ATP synthase subunit beta (atp5f1b), Danio rerio

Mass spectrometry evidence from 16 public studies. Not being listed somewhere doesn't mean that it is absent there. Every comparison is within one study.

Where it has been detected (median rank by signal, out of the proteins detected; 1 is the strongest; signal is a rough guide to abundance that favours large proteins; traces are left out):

- heart [no. 7 of 1200 (1 study)]
- sperm [no. 16 of 4700 (1 study)]
- eye [no. 13 of 2700 (1 study)]
- liver [no. 16 of 3000 (2 studies, 15 to 17)]
- heart atrium [no. 12 of 830 (1 study)]
- PAC2 cells [no. 38 of 6400 (1 study)]
- testis [no. 16 of 1100 (1 study)]
- tectum and habenula [no. 19 of 720 (1 study)]
- embryo [no. 35 of 1500 (3 studies, 25 to 54)]
- medulla oblongata [no. 22 of 580 (1 study)]
- gut [no. 37 of 480 (1 study)]
- telencephalon [no. 47 of 420 (2 studies, 34 to 60)]
- gastrointestinal tract [no. 150 of 1700 (1 study)]

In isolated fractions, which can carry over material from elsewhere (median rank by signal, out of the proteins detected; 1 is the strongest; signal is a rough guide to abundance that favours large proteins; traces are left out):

- retina photoreceptors, outer segments [no. 3 of 1000 (1 study)]
- brain, myelin [no. 24 of 480 (1 study)]
- lens, nucleus [no. 450 of 1500 (1 study)]